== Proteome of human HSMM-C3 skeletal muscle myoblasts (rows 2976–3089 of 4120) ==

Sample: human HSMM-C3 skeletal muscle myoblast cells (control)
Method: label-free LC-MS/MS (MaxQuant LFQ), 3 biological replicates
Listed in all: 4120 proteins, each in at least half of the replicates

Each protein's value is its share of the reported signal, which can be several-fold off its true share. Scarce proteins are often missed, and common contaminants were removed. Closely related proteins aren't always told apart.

{"Rank": 2976, "Gene": "MRPL30", "Accession": "Q8TCC3", "Name": "Large ribosomal subunit protein uL30m", "Abundance (ppm)": 11}
{"Rank": 2977, "Gene": "GYS1", "Accession": "P13807", "Name": "Glycogen [starch] synthase, muscle", "Abundance (ppm)": 11}
{"Rank": 2978, "Gene": "INTS10", "Accession": "Q9NVR2", "Name": "Integrator complex subunit 10", "Abundance (ppm)": 11}
{"Rank": 2979, "Gene": "OSBP", "Accession": "P22059", "Name": "Oxysterol-binding protein 1", "Abundance (ppm)": 11}
{"Rank": 2980, "Gene": "POLD2", "Accession": "P49005", "Name": "DNA polymerase delta subunit 2", "Abundance (ppm)": 11}
{"Rank": 2981, "Gene": "TRIM33", "Accession": "Q9UPN9", "Name": "E3 ubiquitin-protein ligase TRIM33", "Abundance (ppm)": 11}
{"Rank": 2982, "Gene": "TRMT61B", "Accession": "Q9BVS5", "Name": "tRNA (adenine(58)-N(1))-methyltransferase, mitochondrial", "Abundance (ppm)": 11}
{"Rank": 2983, "Gene": "TTC9C", "Accession": "Q8N5M4", "Name": "Tetratricopeptide repeat protein 9C", "Abundance (ppm)": 11}
{"Rank": 2984, "Gene": "KIDINS220", "Accession": "Q9ULH0", "Name": "Kinase D-interacting substrate of 220 kDa", "Abundance (ppm)": 11}
{"Rank": 2985, "Gene": "SLC44A1", "Accession": "Q8WWI5", "Name": "Choline transporter-like protein 1", "Abundance (ppm)": 11}
{"Rank": 2986, "Gene": "CACNA2D1", "Accession": "P54289", "Name": "Voltage-dependent calcium channel subunit alpha-2/delta-1", "Abundance (ppm)": 11}
{"Rank": 2987, "Gene": "PPP1R8", "Accession": "Q12972", "Name": "Nuclear inhibitor of protein phosphatase 1", "Abundance (ppm)": 11}
{"Rank": 2988, "Gene": "RAP1GDS1", "Accession": "P52306", "Name": "Rap1 GTPase-GDP dissociation stimulator 1", "Abundance (ppm)": 11}
{"Rank": 2989, "Gene": "MFN1", "Accession": "Q8IWA4", "Name": "Mitofusin-1", "Abundance (ppm)": 11}
{"Rank": 2990, "Gene": "CDKN2AIP", "Accession": "Q9NXV6", "Name": "CDKN2A-interacting protein", "Abundance (ppm)": 11}
{"Rank": 2991, "Gene": "GABARAP", "Accession": "O95166", "Name": "Gamma-aminobutyric acid receptor-associated protein", "Abundance (ppm)": 11}
{"Rank": 2992, "Gene": "PTPRA", "Accession": "P18433", "Name": "Receptor-type tyrosine-protein phosphatase alpha", "Abundance (ppm)": 11}
{"Rank": 2993, "Gene": "BCL2L1", "Accession": "Q07817", "Name": "Bcl-2-like protein 1", "Abundance (ppm)": 11}
{"Rank": 2994, "Gene": "PPM1F", "Accession": "P49593", "Name": "Protein phosphatase 1F", "Abundance (ppm)": 11}
{"Rank": 2995, "Gene": "IMPA2", "Accession": "O14732", "Name": "Inositol monophosphatase 2", "Abundance (ppm)": 11}
{"Rank": 2996, "Gene": "DNPEP", "Accession": "Q9ULA0", "Name": "Aspartyl aminopeptidase", "Abundance (ppm)": 11}
{"Rank": 2997, "Gene": "SMARCD2", "Accession": "Q92925", "Name": "SWI/SNF-related matrix-associated actin-dependent regulator of chromatin subfamily D member 2", "Abundance (ppm)": 11}
{"Rank": 2998, "Gene": "CPNE2", "Accession": "Q96FN4", "Name": "Copine-2", "Abundance (ppm)": 11}
{"Rank": 2999, "Gene": "ECSIT", "Accession": "Q9BQ95", "Name": "Evolutionarily conserved signaling intermediate in Toll pathway, mitochondrial", "Abundance (ppm)": 11}
{"Rank": 3000, "Gene": "MDN1", "Accession": "Q9NU22", "Name": "Midasin", "Abundance (ppm)": 11}
{"Rank": 3001, "Gene": "CISD3", "Accession": "P0C7P0", "Name": "CDGSH iron-sulfur domain-containing protein 3, mitochondrial", "Abundance (ppm)": 11}
{"Rank": 3002, "Gene": "GEMIN2", "Accession": "O14893", "Name": "Gem-associated protein 2", "Abundance (ppm)": 11}
{"Rank": 3003, "Gene": "MCFD2", "Accession": "Q8NI22", "Name": "Multiple coagulation factor deficiency protein 2", "Abundance (ppm)": 11}
{"Rank": 3004, "Gene": "ARFGAP3", "Accession": "Q9NP61", "Name": "ADP-ribosylation factor GTPase-activating protein 3", "Abundance (ppm)": 11}
{"Rank": 3005, "Gene": "DNAJB1", "Accession": "P25685", "Name": "DnaJ homolog subfamily B member 1", "Abundance (ppm)": 11}
{"Rank": 3006, "Gene": "CDS2", "Accession": "O95674", "Name": "Phosphatidate cytidylyltransferase 2", "Abundance (ppm)": 11}
{"Rank": 3007, "Gene": "GTPBP3", "Accession": "Q969Y2", "Name": "5-taurinomethyluridine-[tRNA] synthase subunit GTPB3, mitochondrial", "Abundance (ppm)": 11}
{"Rank": 3008, "Gene": "COL4A2", "Accession": "P08572", "Name": "Collagen alpha-2(IV) chain", "Abundance (ppm)": 11}
{"Rank": 3009, "Gene": "KIF23", "Accession": "Q02241", "Name": "Kinesin-like protein KIF23", "Abundance (ppm)": 11}
{"Rank": 3010, "Gene": "GLT8D1", "Accession": "Q68CQ7", "Name": "Glycosyltransferase 8 domain-containing protein 1", "Abundance (ppm)": 11}
{"Rank": 3011, "Gene": "PALS2", "Accession": "Q9NZW5", "Name": "Protein PALS2", "Abundance (ppm)": 11}
{"Rank": 3012, "Gene": "WDR77", "Accession": "Q9BQA1", "Name": "Methylosome protein WDR77", "Abundance (ppm)": 11}
{"Rank": 3013, "Gene": "SLC29A1", "Accession": "Q99808", "Name": "Equilibrative nucleoside transporter 1", "Abundance (ppm)": 11}
{"Rank": 3014, "Gene": "ABCB10", "Accession": "Q9NRK6", "Name": "ATP-binding cassette sub-family B member 10, mitochondrial", "Abundance (ppm)": 10}
{"Rank": 3015, "Gene": "TEAD1/TEAD3/TEAD2", "Accession": "P28347", "Name": "Transcriptional enhancer factor TEF-1", "Abundance (ppm)": 10}
{"Rank": 3016, "Gene": "BCAT1", "Accession": "P54687", "Name": "Branched-chain-amino-acid aminotransferase, cytosolic", "Abundance (ppm)": 10}
{"Rank": 3017, "Gene": "PPP4C", "Accession": "P60510", "Name": "Serine/threonine-protein phosphatase 4 catalytic subunit", "Abundance (ppm)": 10}
{"Rank": 3018, "Gene": "ARID2", "Accession": "Q68CP9", "Name": "AT-rich interactive domain-containing protein 2", "Abundance (ppm)": 10}
{"Rank": 3019, "Gene": "RNF213", "Accession": "Q63HN8", "Name": "E3 ubiquitin-protein ligase RNF213", "Abundance (ppm)": 10}
{"Rank": 3020, "Gene": "COG5", "Accession": "Q9UP83", "Name": "Conserved oligomeric Golgi complex subunit 5", "Abundance (ppm)": 10}
{"Rank": 3021, "Gene": "ATP6V1F", "Accession": "Q16864", "Name": "V-type proton ATPase subunit F", "Abundance (ppm)": 10}
{"Rank": 3022, "Gene": "ZFP36L1", "Accession": "Q07352", "Name": "mRNA decay activator protein ZFP36L1", "Abundance (ppm)": 10}
{"Rank": 3023, "Gene": "MT1E", "Accession": "P04732", "Name": "Metallothionein-1E", "Abundance (ppm)": 10}
{"Rank": 3024, "Gene": "SELENON", "Accession": "Q9NZV5", "Name": "Selenoprotein N", "Abundance (ppm)": 10}
{"Rank": 3025, "Gene": "PTP4A2", "Accession": "Q12974", "Name": "Protein tyrosine phosphatase type IVA 2", "Abundance (ppm)": 10}
{"Rank": 3026, "Gene": "CSNK1D", "Accession": "P48730", "Name": "Casein kinase I isoform delta", "Abundance (ppm)": 10}
{"Rank": 3027, "Gene": "DDX54", "Accession": "Q8TDD1", "Name": "ATP-dependent RNA helicase DDX54", "Abundance (ppm)": 10}
{"Rank": 3028, "Gene": "JAM3", "Accession": "Q9BX67", "Name": "Junctional adhesion molecule C", "Abundance (ppm)": 10}
{"Rank": 3029, "Gene": "SCAF8", "Accession": "Q9UPN6", "Name": "SR-related and CTD-associated factor 8", "Abundance (ppm)": 10}
{"Rank": 3030, "Gene": "MRPL32", "Accession": "Q9BYC8", "Name": "Large ribosomal subunit protein bL32m", "Abundance (ppm)": 10}
{"Rank": 3031, "Gene": "ORMDL1", "Accession": "Q9P0S3", "Name": "ORM1-like protein 1", "Abundance (ppm)": 10}
{"Rank": 3032, "Gene": "PLCG2", "Accession": "P16885", "Name": "1-phosphatidylinositol 4,5-bisphosphate phosphodiesterase gamma-2", "Abundance (ppm)": 10}
{"Rank": 3033, "Gene": "SRBD1", "Accession": "Q8N5C6", "Name": "S1 RNA-binding domain-containing protein 1", "Abundance (ppm)": 10}
{"Rank": 3034, "Gene": "SP3", "Accession": "Q02447", "Name": "Transcription factor Sp3", "Abundance (ppm)": 10}
{"Rank": 3035, "Gene": "HMOX1", "Accession": "P09601", "Name": "Heme oxygenase 1", "Abundance (ppm)": 10}
{"Rank": 3036, "Gene": "CDH11", "Accession": "P55287", "Name": "Cadherin-11", "Abundance (ppm)": 10}
{"Rank": 3037, "Gene": "CIZ1", "Accession": "Q9ULV3", "Name": "Cip1-interacting zinc finger protein", "Abundance (ppm)": 10}
{"Rank": 3038, "Gene": "GOLPH3", "Accession": "Q9H4A6", "Name": "Golgi phosphoprotein 3", "Abundance (ppm)": 10}
{"Rank": 3039, "Gene": "DERA", "Accession": "Q9Y315", "Name": "Deoxyribose-phosphate aldolase", "Abundance (ppm)": 10}
{"Rank": 3040, "Gene": "MAP2K2", "Accession": "P36507", "Name": "Dual specificity mitogen-activated protein kinase kinase 2", "Abundance (ppm)": 10}
{"Rank": 3041, "Gene": "MAN1A2", "Accession": "O60476", "Name": "Mannosyl-oligosaccharide 1,2-alpha-mannosidase IB", "Abundance (ppm)": 10}
{"Rank": 3042, "Gene": "DHRS1", "Accession": "Q96LJ7", "Name": "Dehydrogenase/reductase SDR family member 1", "Abundance (ppm)": 10}
{"Rank": 3043, "Gene": "ATP6V1D", "Accession": "Q9Y5K8", "Name": "V-type proton ATPase subunit D", "Abundance (ppm)": 10}
{"Rank": 3044, "Gene": "OGFR", "Accession": "Q9NZT2", "Name": "Opioid growth factor receptor", "Abundance (ppm)": 10}
{"Rank": 3045, "Gene": "INTS14", "Accession": "Q96SY0", "Name": "Integrator complex subunit 14", "Abundance (ppm)": 10}
{"Rank": 3046, "Gene": "UBE2H", "Accession": "P62256", "Name": "Ubiquitin-conjugating enzyme E2 H", "Abundance (ppm)": 10}
{"Rank": 3047, "Gene": "RPE", "Accession": "Q96AT9", "Name": "Ribulose-phosphate 3-epimerase", "Abundance (ppm)": 10}
{"Rank": 3048, "Gene": "SLC25A40", "Accession": "Q8TBP6", "Name": "Mitochondrial glutathione transporter SLC25A40", "Abundance (ppm)": 10}
{"Rank": 3049, "Gene": "ATP11C", "Accession": "Q8NB49", "Name": "Phospholipid-transporting ATPase IG", "Abundance (ppm)": 10}
{"Rank": 3050, "Gene": "CLIP1", "Accession": "P30622", "Name": "CAP-Gly domain-containing linker protein 1", "Abundance (ppm)": 10}
{"Rank": 3051, "Gene": "SDAD1", "Accession": "Q9NVU7", "Name": "Protein SDA1 homolog", "Abundance (ppm)": 10}
{"Rank": 3052, "Gene": "CDV3", "Accession": "Q9UKY7", "Name": "Protein CDV3 homolog", "Abundance (ppm)": 10}
{"Rank": 3053, "Gene": "DCK", "Accession": "P27707", "Name": "Deoxycytidine kinase", "Abundance (ppm)": 10}
{"Rank": 3054, "Gene": "STIM2", "Accession": "Q9P246", "Name": "Stromal interaction molecule 2", "Abundance (ppm)": 10}
{"Rank": 3055, "Gene": "CDK12", "Accession": "Q9NYV4", "Name": "Cyclin-dependent kinase 12", "Abundance (ppm)": 10}
{"Rank": 3056, "Gene": "FERMT3", "Accession": "Q86UX7", "Name": "Fermitin family homolog 3", "Abundance (ppm)": 10}
{"Rank": 3057, "Gene": "TMEM120A", "Accession": "Q9BXJ8", "Name": "Transmembrane protein 120A", "Abundance (ppm)": 10}
{"Rank": 3058, "Gene": "EXTL2", "Accession": "Q9UBQ6", "Name": "Exostosin-like 2", "Abundance (ppm)": 10}
{"Rank": 3059, "Gene": "ABI1", "Accession": "Q8IZP0", "Name": "Abl interactor 1", "Abundance (ppm)": 10}
{"Rank": 3060, "Gene": "ANKHD1", "Accession": "Q8IWZ3", "Name": "Ankyrin repeat and KH domain-containing protein 1", "Abundance (ppm)": 10}
{"Rank": 3061, "Gene": "LPCAT4", "Accession": "Q643R3", "Name": "Lysophospholipid acyltransferase LPCAT4", "Abundance (ppm)": 10}
{"Rank": 3062, "Gene": "IMP3", "Accession": "Q9NV31", "Name": "U3 small nucleolar ribonucleoprotein protein IMP3", "Abundance (ppm)": 10}
{"Rank": 3063, "Gene": "VPS26B", "Accession": "Q4G0F5", "Name": "Vacuolar protein sorting-associated protein 26B", "Abundance (ppm)": 10}
{"Rank": 3064, "Gene": "CCDC127", "Accession": "Q96BQ5", "Name": "Coiled-coil domain-containing protein 127", "Abundance (ppm)": 10}
{"Rank": 3065, "Gene": "GM2A", "Accession": "P17900", "Name": "Ganglioside GM2 activator", "Abundance (ppm)": 10}
{"Rank": 3066, "Gene": "DAB2", "Accession": "P98082", "Name": "Disabled homolog 2", "Abundance (ppm)": 10}
{"Rank": 3067, "Gene": "TP53", "Accession": "P04637", "Name": "Cellular tumor antigen p53", "Abundance (ppm)": 10}
{"Rank": 3068, "Gene": "HDAC6", "Accession": "Q9UBN7", "Name": "Protein deacetylase HDAC6", "Abundance (ppm)": 10}
{"Rank": 3069, "Gene": "TNPO3", "Accession": "Q9Y5L0", "Name": "Transportin-3", "Abundance (ppm)": 10}
{"Rank": 3070, "Gene": "TMEM147", "Accession": "Q9BVK8", "Name": "BOS complex subunit TMEM147", "Abundance (ppm)": 10}
{"Rank": 3071, "Gene": "C8orf82", "Accession": "Q6P1X6", "Name": "UPF0598 protein C8orf82", "Abundance (ppm)": 10}
{"Rank": 3072, "Gene": "SETDB1", "Accession": "Q15047", "Name": "Histone-lysine N-methyltransferase SETDB1", "Abundance (ppm)": 9.9}
{"Rank": 3073, "Gene": "RTF2", "Accession": "Q9BY42", "Name": "Replication termination factor 2", "Abundance (ppm)": 9.9}
{"Rank": 3074, "Gene": "COASY", "Accession": "Q13057", "Name": "Bifunctional coenzyme A synthase", "Abundance (ppm)": 9.9}
{"Rank": 3075, "Gene": "NTM", "Accession": "Q9P121", "Name": "Neurotrimin", "Abundance (ppm)": 9.9}
{"Rank": 3076, "Gene": "ERCC4", "Accession": "Q92889", "Name": "DNA repair endonuclease XPF", "Abundance (ppm)": 9.9}
{"Rank": 3077, "Gene": "FAH", "Accession": "P16930", "Name": "Fumarylacetoacetase", "Abundance (ppm)": 9.9}
{"Rank": 3078, "Gene": "MBD1", "Accession": "Q9UIS9", "Name": "Methyl-CpG-binding domain protein 1", "Abundance (ppm)": 9.9}
{"Rank": 3079, "Gene": "UTP11", "Accession": "Q9Y3A2", "Name": "Probable U3 small nucleolar RNA-associated protein 11", "Abundance (ppm)": 9.9}
{"Rank": 3080, "Gene": "NDUFB3", "Accession": "O43676", "Name": "NADH dehydrogenase [ubiquinone] 1 beta subcomplex subunit 3", "Abundance (ppm)": 9.9}
{"Rank": 3081, "Gene": "GPKOW", "Accession": "Q92917", "Name": "G-patch domain and KOW motifs-containing protein", "Abundance (ppm)": 9.8}
{"Rank": 3082, "Gene": "BAZ1A", "Accession": "Q9NRL2", "Name": "Bromodomain adjacent to zinc finger domain protein 1A", "Abundance (ppm)": 9.8}
{"Rank": 3083, "Gene": "AGO2", "Accession": "Q9UKV8", "Name": "Protein argonaute-2", "Abundance (ppm)": 9.8}
{"Rank": 3084, "Gene": "SYT1", "Accession": "P21579", "Name": "Synaptotagmin-1", "Abundance (ppm)": 9.8}
{"Rank": 3085, "Gene": "DNAJB6", "Accession": "O75190", "Name": "DnaJ homolog subfamily B member 6", "Abundance (ppm)": 9.8}
{"Rank": 3086, "Gene": "DCUN1D1", "Accession": "Q96GG9", "Name": "DCN1-like protein 1", "Abundance (ppm)": 9.8}
{"Rank": 3087, "Gene": "CHD7", "Accession": "Q9P2D1", "Name": "Chromodomain-helicase-DNA-binding protein 7", "Abundance (ppm)": 9.7}
{"Rank": 3088, "Gene": "TMA16", "Accession": "Q96EY4", "Name": "Translation machinery-associated protein 16", "Abundance (ppm)": 9.7}
{"Rank": 3089, "Gene": "BDH2", "Accession": "Q9BUT1", "Name": "Dehydrogenase/reductase SDR family member 6", "Abundance (ppm)": 9.7}